Proteome of immunodepleted postmortem human blood, gel-fractionated (1 to 238 of 714)

Blood from a deceased person in a death investigation involving venomous snakes was analysed to look for venom proteins. Abundant plasma proteins such as albumin and immunoglobulins were first removed with antibodies, because they mask scarcer proteins. The remaining proteins were separated by gel electrophoresis and digested with trypsin, and the peptides were searched against human and snake sequences.

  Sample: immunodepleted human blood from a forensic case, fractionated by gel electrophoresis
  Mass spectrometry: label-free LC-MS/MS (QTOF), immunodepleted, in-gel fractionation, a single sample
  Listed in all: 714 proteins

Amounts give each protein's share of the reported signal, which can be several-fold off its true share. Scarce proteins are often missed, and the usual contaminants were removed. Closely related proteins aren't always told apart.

1. Hemoglobin subunit alpha (HBA1): 14%
2. Hemoglobin subunit beta (HBB): 14%
3. Complement C4-B (C4B): 5.4%
4. Carbonic anhydrase 1 (CA1): 3.9%
5. Catalase (CAT): 3.2%
6. Ceruloplasmin (CP): 2.9%
7. Alpha-1-antichymotrypsin (SERPINA3): 2.9%
8. Apolipoprotein B-100 (APOB): 2.6%
9. Hemoglobin subunit delta (HBD): 2.2%
10. Peroxiredoxin-2 (PRDX2): 2.1%
11. Complement factor B (CFB): 1.9%
12. Inter-alpha-trypsin inhibitor heavy chain H4 (ITIH4): 1.4%
13. Flavin reductase (NADPH) (BLVRB): 1.3%
14. Hemopexin (HPX): 1.3%
15. Methanethiol oxidase (SELENBP1): 1.3%
16. Complement C3 (C3): 1.2%
17. Alpha-1B-glycoprotein (A1BG): 1.1%
18. Plasma protease C1 inhibitor (SERPING1): 1.1%
19. Hemoglobin subunit gamma-1 (HBG1): 1.1%
20. Inter-alpha-trypsin inhibitor heavy chain H2 (ITIH2): 0.87%
21. Antithrombin-III (SERPINC1): 0.82%
22. Vitamin D-binding protein (GC): 0.76%
23. Inter-alpha-trypsin inhibitor heavy chain H3 (ITIH3): 0.73%
24. Kininogen-1 (KNG1): 0.72%
25. Carbonic anhydrase 2 (CA2): 0.71%
26. Complement C5 (C5): 0.69%
27. Angiotensinogen (AGT): 0.68%
28. L-lactate dehydrogenase B chain (LDHB): 0.64%
29. Heat shock cognate 71 kDa protein (HSPA8): 0.64%
30. Zinc-alpha-2-glycoprotein (AZGP1): 0.6%
31. L-lactate dehydrogenase A chain (LDHA): 0.56%
32. Inter-alpha-trypsin inhibitor heavy chain H1 (ITIH1): 0.56%
33. Rab GDP dissociation inhibitor beta (GDI2): 0.53%
34. Lactotransferrin (LTF): 0.52%
35. Phosphoglycerate kinase 1 (PGK1): 0.52%
36. Alpha-enolase (ENO1): 0.47%
37. Prothrombin (F2): 0.43%
38. Leucine-rich alpha-2-glycoprotein (LRG1): 0.42%
39. Apolipoprotein A-IV (APOA4): 0.38%
40. Fructose-bisphosphate aldolase A (ALDOA): 0.35%
41. Complement C1r subcomponent (C1R): 0.34%
42. Alpha-2-HS-glycoprotein (AHSG): 0.34%
43. Gelsolin (GSN): 0.34%
44. Delta-aminolevulinic acid dehydratase (ALAD): 0.33%
45. Actin, cytoplasmic 2 (ACTG1): 0.33%
46. Complement component C9 (C9): 0.33%
47. Fructose-bisphosphate aldolase B (ALDOB): 0.32%
48. Complement C1s subcomponent (C1S): 0.31%
49. Fibrinogen beta chain (FGB): 0.31%
50. Plastin-2 (LCP1): 0.3%
51. Lumican (LUM): 0.29%
52. Transitional endoplasmic reticulum ATPase (VCP): 0.29%
53. Complement component C7 (C7): 0.27%
54. Acylamino-acid-releasing enzyme (APEH): 0.26%
55. Purine nucleoside phosphorylase (PNP): 0.26%
56. Ubiquitin-like modifier-activating enzyme 1 (UBA1): 0.25%
57. N-acetylmuramoyl-L-alanine amidase (PGLYRP2): 0.25%
58. Aspartate aminotransferase, cytoplasmic (GOT1): 0.24%
59. Peroxiredoxin-6 (PRDX6): 0.24%
60. Carbonic anhydrase 3 (CA3): 0.24%
61. Afamin (AFM): 0.23%
62. Moesin (MSN): 0.23%
63. Bisphosphoglycerate mutase (BPGM): 0.22%
64. Fibrinogen gamma chain (FGG): 0.22%
65. Leukotriene A-4 hydrolase (LTA4H): 0.22%
66. Transaldolase (TALDO1): 0.22%
67. Triosephosphate isomerase (TPI1): 0.22%
68. Complement component C8 alpha chain (C8A): 0.22%
69. Albumin (ALB): 0.21%
70. Complement component C6 (C6): 0.21%
71. Glyceraldehyde-3-phosphate dehydrogenase (GAPDH): 0.19%
72. Adenosylhomocysteinase (AHCY): 0.19%
73. Glucose-6-phosphate isomerase (GPI): 0.19%
74. Alpha-2-antiplasmin (SERPINF2): 0.19%
75. Heat shock 70 kDa protein 1A/1B (HSPA1A): 0.18%
76. Malate dehydrogenase, cytoplasmic (MDH1): 0.18%
77. 6-phosphogluconate dehydrogenase, decarboxylating (PGD): 0.18%
78. Fibronectin (FN1): 0.17%
79. Glutathione S-transferase omega-1 (GSTO1): 0.17%
80. Beta-2-glycoprotein 1 (APOH): 0.17%
81. Glutamate--cysteine ligase catalytic subunit (GCLC): 0.16%
82. Phosphatidylethanolamine-binding protein 1 (PEBP1): 0.16%
83. Betaine--homocysteine S-methyltransferase 1 (BHMT): 0.16%
84. Vinculin (VCL): 0.16%
85. Aldehyde dehydrogenase 1A1 (ALDH1A1): 0.15%
86. Complement C4-A (C4A): 0.15%
87. Aldehyde oxidase (AOX1): 0.15%
88. 14-3-3 protein epsilon (YWHAE): 0.15%
89. Heparin cofactor 2 (SERPIND1): 0.15%
90. Vitronectin (VTN): 0.14%
91. Bifunctional purine biosynthesis protein ATIC (ATIC): 0.14%
92. Arginase-1 (ARG1): 0.13%
93. Thyroxine-binding globulin (SERPINA7): 0.13%
94. Nucleoside diphosphate kinase B (NME2): 0.13%
95. Pigment epithelium-derived factor (SERPINF1): 0.12%
96. Creatine kinase M-type (CKM): 0.12%
97. Phosphopentomutase (PGM2): 0.12%
98. Tropomyosin alpha-3 chain (TPM3): 0.12%
99. 3-mercaptopyruvate sulfurtransferase (MPST): 0.12%
100. Dipeptidyl peptidase 3 (DPP3): 0.11%
101. Protein AMBP (AMBP): 0.11%
102. Adenylate kinase isoenzyme 1 (AK1): 0.11%
103. Fructose-1,6-bisphosphatase 1 (FBP1): 0.11%
104. Corticosteroid-binding globulin (SERPINA6): 0.11%
105. Apolipoprotein E (APOE): 0.11%
106. S-formylglutathione hydrolase (ESD): 0.1%
107. Leukocyte elastase inhibitor (SERPINB1): 0.1%
108. Clusterin (CLU): 0.1%
109. Tenascin-X (TNXB): 0.1%
110. Fumarylacetoacetase (FAH): 0.097%
111. Plasminogen (PLG): 0.097%
112. Proliferation-associated protein 2G4 (PA2G4): 0.096%
113. Serum amyloid P-component (APCS): 0.093%
114. Obg-like ATPase 1 (OLA1): 0.092%
115. ATP-citrate synthase (ACLY): 0.092%
116. Annexin A6 (ANXA6): 0.089%
117. Collagen alpha-3(VI) chain (COL6A3): 0.086%
118. Glutathione synthetase (GSS): 0.086%
119. Myoglobin (MB): 0.086%
120. Fatty acid-binding protein, adipocyte (FABP4): 0.084%
121. Complement factor I (CFI): 0.082%
122. Calpain-1 catalytic subunit (CAPN1): 0.082%
123. Glutathione reductase, mitochondrial (GSR): 0.082%
124. Filamin-A (FLNA): 0.081%
125. Cullin-associated NEDD8-dissociated protein 1 (CAND1): 0.08%
126. GDP-L-fucose synthase (GFUS): 0.08%
127. UTP--glucose-1-phosphate uridylyltransferase (UGP2): 0.078%
128. Cytoplasmic aconitate hydratase (ACO1): 0.074%
129. Porphobilinogen deaminase (HMBS): 0.072%
130. Biliverdin reductase A (BLVRA): 0.072%
131. Heat shock 70 kDa protein 4 (HSPA4): 0.071%
132. Complement component C8 beta chain (C8B): 0.071%
133. Aldo-keto reductase family 1 member A1 (AKR1A1): 0.071%
134. Prostaglandin reductase 1 (PTGR1): 0.07%
135. Cytosol aminopeptidase (LAP3): 0.069%
136. Ficolin-3 (FCN3): 0.067%
137. Sex hormone-binding globulin (SHBG): 0.066%
138. All-trans-retinol dehydrogenase [NAD(+)] ADH1B (ADH1B): 0.064%
139. Argininosuccinate synthase (ASS1): 0.064%
140. Alpha-actinin-4 (ACTN4): 0.064%
141. Complement C2 (C2): 0.063%
142. Proteasome subunit alpha type-1 (PSMA1): 0.062%
143. Argininosuccinate lyase (ASL): 0.058%
144. Parkinson disease protein 7 (PARK7): 0.058%
145. Puromycin-sensitive aminopeptidase (NPEPPS): 0.057%
146. Alpha-2-macroglobulin (A2M): 0.057%
147. Serine/threonine-protein phosphatase 2A activator (PTPA): 0.056%
148. Band 3 anion transport protein (SLC4A1): 0.055%
149. Peroxiredoxin-1 (PRDX1): 0.055%
150. Scavenger receptor cysteine-rich type 1 protein M130 (CD163): 0.055%
151. Heat shock protein HSP 90-alpha (HSP90AA1): 0.054%
152. Glyoxalase domain-containing protein 4 (GLOD4): 0.054%
153. 14-3-3 protein zeta/delta (YWHAZ): 0.053%
154. Complement factor H-related protein 1 (CFHR1): 0.052%
155. Coagulation factor XII (F12): 0.052%
156. von Willebrand factor (VWF): 0.05%
157. Peptidyl-prolyl cis-trans isomerase A (PPIA): 0.049%
158. Transketolase (TKT): 0.049%
159. Latexin (LXN): 0.049%
160. Ubiquitin carboxyl-terminal hydrolase 14 (USP14): 0.048%
161. Isocitrate dehydrogenase [NADP] cytoplasmic (IDH1): 0.048%
162. Hydroxyacylglutathione hydrolase, mitochondrial (HAGH): 0.048%
163. Protein disulfide-isomerase A3 (PDIA3): 0.047%
164. Aldo-keto reductase family 1 member C1 (AKR1C1): 0.047%
165. Superoxide dismutase [Cu-Zn] (SOD1): 0.045%
166. Proteasome subunit alpha type-2 (PSMA2): 0.044%
167. Gamma-enolase (ENO2): 0.044%
168. Phosphoglucomutase-1 (PGM1): 0.043%
169. Alpha-1-acid glycoprotein 1 (ORM1): 0.043%
170. Retinol-binding protein 4 (RBP4): 0.043%
171. Kallistatin (SERPINA4): 0.043%
172. Aminoacylase-1 (ACY1): 0.042%
173. Transforming growth factor-beta-induced protein ig-h3 (TGFBI): 0.041%
174. T-complex protein 1 subunit epsilon (CCT5): 0.041%
175. Proteasome subunit alpha type-5 (PSMA5): 0.041%
176. Annexin A3 (ANXA3): 0.04%
177. Protein S100-A8 (S100A8): 0.04%
178. Myeloperoxidase (MPO): 0.039%
179. Nicotinate phosphoribosyltransferase (NAPRT): 0.039%
180. Annexin A1 (ANXA1): 0.039%
181. Complement component C8 gamma chain (C8G): 0.038%
182. Fascin (FSCN1): 0.038%
183. Proteasome subunit beta type-5 (PSMB5): 0.037%
184. Adenylosuccinate lyase (ADSL): 0.037%
185. CD5 antigen-like (CD5L): 0.036%
186. Proteasome activator complex subunit 2 (PSME2): 0.036%
187. Platelet glycoprotein Ib alpha chain (GP1BA): 0.036%
188. F-actin-capping protein subunit alpha-1 (CAPZA1): 0.036%
189. Ezrin (EZR): 0.035%
190. 4-hydroxyphenylpyruvate dioxygenase (HPD): 0.035%
191. Proteasome subunit alpha type-3 (PSMA3): 0.034%
192. DNA damage-binding protein 1 (DDB1): 0.034%
193. Carboxypeptidase N subunit 2 (CPN2): 0.034%
194. Vasorin (VASN): 0.034%
195. Protein disulfide-isomerase (P4HB): 0.034%
196. Heme-binding protein 1 (HEBP1): 0.033%
197. Tripeptidyl-peptidase 2 (TPP2): 0.033%
198. C-reactive protein (CRP): 0.033%
199. Calpain small subunit 1 (CAPNS1): 0.032%
200. Tenascin (TNC): 0.032%
201. Dopamine beta-hydroxylase (DBH): 0.032%
202. Plasma serine protease inhibitor (SERPINA5): 0.031%
203. Phosphoglycerate mutase 1 (PGAM1): 0.031%
204. PITH domain-containing protein 1 (PITHD1): 0.031%
205. Endoplasmic reticulum chaperone BiP (HSPA5): 0.03%
206. Neutrophil gelatinase-associated lipocalin (LCN2): 0.03%
207. Glycogen phosphorylase, liver form (PYGL): 0.029%
208. Annexin A4 (ANXA4): 0.029%
209. Phosphoribosylformylglycinamidine synthase (PFAS): 0.029%
210. Rab GDP dissociation inhibitor alpha (GDI1): 0.029%
211. Proteasome subunit beta type-1 (PSMB1): 0.028%
212. Fumarate hydratase, mitochondrial (FH): 0.028%
213. Proteasome subunit beta type-2 (PSMB2): 0.028%
214. Phosphatidylinositol 5-phosphate 4-kinase type-2 alpha (PIP4K2A): 0.027%
215. Triokinase/FMN cyclase (TKFC): 0.027%
216. Spectrin alpha chain, erythrocytic 1 (SPTA1): 0.027%
217. Glutamine synthetase (GLUL): 0.026%
218. Rho GDP-dissociation inhibitor 1 (ARHGDIA): 0.026%
219. Collagen alpha-1(XVIII) chain (COL18A1): 0.026%
220. Calreticulin (CALR): 0.026%
221. Polyubiquitin-C (UBC/RPS27A): 0.026%
222. F-box only protein 7 (FBXO7): 0.026%
223. 14-3-3 protein theta (YWHAQ): 0.025%
224. Proteasome subunit alpha type-7 (PSMA7/PSMA8): 0.025%
225. Bleomycin hydrolase (BLMH): 0.025%
226. Basement membrane-specific heparan sulfate proteoglycan core protein (HSPG2): 0.025%
227. Plasma kallikrein (KLKB1): 0.025%
228. Annexin A7 (ANXA7): 0.024%
229. Xaa-Pro dipeptidase (PEPD): 0.023%
230. Coronin-1A (CORO1A): 0.023%
231. Proteasome activator complex subunit 1 (PSME1): 0.023%
232. Monocyte differentiation antigen CD14 (CD14): 0.023%
233. Protein phosphatase 1 regulatory subunit 7 (PPP1R7): 0.022%
234. Rho GDP-dissociation inhibitor 2 (ARHGDIB): 0.022%
235. Proteasome subunit alpha type-6 (PSMA6): 0.022%
236. Annexin A5 (ANXA5): 0.022%
237. 3-hydroxyanthranilate 3,4-dioxygenase (HAAO): 0.021%
238. 14-3-3 protein beta/alpha (YWHAB): 0.021%

Hemoglobin alpha and beta chains lead the list, followed by red cell enzymes such as carbonic anhydrase 1, catalase, peroxiredoxin-2 and flavin reductase. This reflects whole blood, since depletion targets plasma proteins and leaves red cell contents behind. Complement factors, inter-alpha-trypsin inhibitor heavy chains and protease inhibitors make up much of the plasma fraction that remains after depletion.